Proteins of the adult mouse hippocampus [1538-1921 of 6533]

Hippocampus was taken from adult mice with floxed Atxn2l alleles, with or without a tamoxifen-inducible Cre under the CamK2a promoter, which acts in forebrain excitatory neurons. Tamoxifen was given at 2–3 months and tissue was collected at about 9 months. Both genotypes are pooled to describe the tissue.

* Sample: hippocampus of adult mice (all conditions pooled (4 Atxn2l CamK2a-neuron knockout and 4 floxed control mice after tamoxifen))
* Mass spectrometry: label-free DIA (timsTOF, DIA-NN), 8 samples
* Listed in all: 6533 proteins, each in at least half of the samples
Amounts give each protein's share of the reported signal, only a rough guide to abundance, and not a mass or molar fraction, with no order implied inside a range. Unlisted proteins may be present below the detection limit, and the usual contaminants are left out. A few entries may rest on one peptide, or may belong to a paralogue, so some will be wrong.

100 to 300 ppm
* ADCY9
* BCAP31
* CAMKK2
* CDC37
* CHD4
* CLNS1A
* CSNK2A2
* DLGAP4
* EIF4G2
* EMC1
* FERMT2
* FUNDC2
* GAK
* GRIA3
* HNRNPA0
* KPNA3
* LGALS1
* MDP1
* MFN2
* NDUFS7
* NLGN3
* NLN
* PFDN2
* PIN1
* RAB3GAP1
* RBM8A
* SLC27A4
* SMC1A
* TJP1
* TNFAIP8L3
* TXN
* UFC1
* VAT1L
* VPS13C
* XPO1

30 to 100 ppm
symbol	protein_name	matched_species
ABCF1		
ABI2		
ABLIM1		
ABR		
ABRAXAS2		
ACACA		
ACAD8		
ACAN		
ACSBG1		
ACSL1		
ACTN3		
ACTR1B		
ADAM11		
ADCY5		
ADGRB1		
ADGRB3		
ADRM1		
AGAP2		
AGAP3		
AGO2		
AHI1		
AHNAK		
AIP		
AKT1		
AMPD2		
ANP32E		
ANXA11		
APMAP		
APOO		
ARCN1		
ARF4		
ARF6		
ARL1		
ARL6IP1		
ASAP2		
ASL		
ASNS		
ATAD1		
ATG3		
ATL2		
AVL9		
BABAM2		
BCLAF1		
BEGAIN		
BLVRA		
BTF3		
C12orf4		
CACNA1E		
CACNA2D2		
CACNB3		
CACNG2		
CACNG3		
CAPN2		
CAPN5		
CARMIL2		
CAVIN1		
CBX5		
CCAR1		
CCDC25		
CCDC6		
CDC42BPA		
CDC5L		
CDK17		
CEP170		
CERT1		
CHMP2A		
CHMP3		
CKAP4		
CKM		
CLDN11		
CLSTN1		
CLYBL		
CMPK2		
CNPY2		
CNRIP1		
CNTFR		
CNTN2		
COMMD10		
COPA		
COPB1		
COPS8		
COQ4		
COX17		
COX5A		
CPEB2		
CPNE7		
CRKL		
CTNNA1		
CTNND1		
CUL2		
CUL4B		
DCAF8		
DCTN5		
DDI2		
DDOST		
DDX6		
DGKE		
DHODH		
DHX15		
DIP2B		
DIRAS1		
DLGAP2		
DLGAP3		
DNAJB1		
DNAJC11		
DNAL1		
DPP10		
DPY30		
DRG2		
DYNC1I1		
EHBP1		
EIF3L		
EIF4G1		
ENAH		
ERC1		
ERLIN2		
ERMN		
ERP44		
ETFDH		
EXOC1		
EXOC8		
EXOG		
FAIM		
FAM120A	Family with sequence similarity 120 member A	Oreochromis niloticus
Fam136a	Protein FAM136A	Tachuris rubrigastra
FMNL2		
FN3K		
FNBP1		
FXYD1		
GABBR1		
GCAT		
GCLC		
GGA1		
GLG1		
GMPR2		
GPR158		
GPR37L1		
GRK2		
GRM1		
GRM2		
GRM7		
GSTO1		
GUCY1B1		
HDAC11		
HEXB		
HIBCH		
HMGCL		
HNRNPUL1		
HOMER2		
HOMER3		
HUWE1		
ILDR2		
IMPDH2		
INPP5A		
IPO7		
IQGAP1		
IQGAP2		
ITM2B		
ITM2C		
ITPK1		
JAKMIP3		
KCNJ10		
KIAA1217	KIAA1217	Monodon monoceros
KIF3A		
LHPP		
LLGL1		
LPGAT1		
LRRC73		
LRRC8A		
LSM12		
LTA4H		
MACROH2A2		
MAGI1		
MAGI2		
MANF		
MAP4K4		
MAP7D1		
MARK1		
MARK3		
MCCC1		
MCTS1		
METTL7A		
MFF		
MLF2		
MTAP		
MTCH1		
MTFR1L		
MTHFD1L		
MTMR1		
MTMR2		
MTX2		
MTX3		
NAA15		
NAE1		
NCKIPSD		
NDUFA5		
NECAB1		
NEDD4		
NEDD8		
NEGR1		
NOVA2		
NPC2		
NRBP1		
NRP1		
NRXN1		
NUDCD2		
OTUD6B		
PABPC4		
PAFAH1B3		
PAIP1		
PAK2		
PAK3		
PARVA		
PCCB		
PDE4D		
PDK1		
PDK2		
PGBD5		
PGLS		
PGM3		
PIK3R4		
PITPNM1		
PITRM1		
PLCL1		
PLXNB1		
PMM1		
PNP		
PPIF		
PPP2CB		
PPP6R3		
PRKAR1B		
PRPF19		
PRPF6		
PTMS		
PTPN23		
PTPRN		
PTPRN2		
PUF60		
QKI		
RAB12		
RAB24		
RABGAP1L		
RABGEF1		
RABL6		
RAC3		
RAP1GAP2		
RAPGEF5		
RASGRF2		
RDH14		
RELCH		
RNF11		
RNF123		
RNF14		
RNPS1		
ROBO1		
RPL13A		
RPL29		
RPS27L		
RSU1		
SACM1L		
SAP18		
SAR1A		
SCFD1		
SCP2		
SCYL2		
SEC24C		
SEC61G		
SERBP1		
SESTD1		
SETD7		
SF1		
SF3B1		
SF3B2		
SGSM1		
SH3BGRL2		
SLC24A2		
SLC25A13		
SLC25A46		
SLC2A1		
SLC30A9		
SLC39A6		
SLC9A1		
SLK		
SLMAP		
SMARCC2		
SNPH		
SNRNP200	U5 small nuclear ribonucleoprotein 200 kDa helicase	Phyllostomus discolor
SNRPE		
SNW1		
SORCS2		
SORCS3		
SPAG9		
SPTB		
SPTBN4		
SRI		
SRRT		
SRSF2		
SSR1		
STK24		
STMN3		
STUM		
STXBP6		
SULT4A1		
SURF1		
TAFA2		
TAOK1		
TBC1D10B		
TBCA		
TCEA1		
TECPR1		
TENM2		
THOP1		
TM9SF3		
TMED9		
TMEM178B	Transmembrane protein 178B isoform X1	Lepidothrix coronata
TMEM30A		
TMEM43		
TMPO		
TPR		
TRAP1		
TSPAN14		
TXNDC12		
U2AF1		
UBA2		
UBAP2L		
UBE2B		
UBE2K		
UBTF		
USP9X		
VAC14		
VAMP1		
VAMP4		
VAMP7		
VPS25		
VPS26A		
VPS26B		
VPS26C		
VPS36		
VPS51		
VPS52		
VWA8		
WDR48		
WDR77		
WNK2		
XPO7		
YARS2		
YTHDF2		
ZNF207		
ZNF706		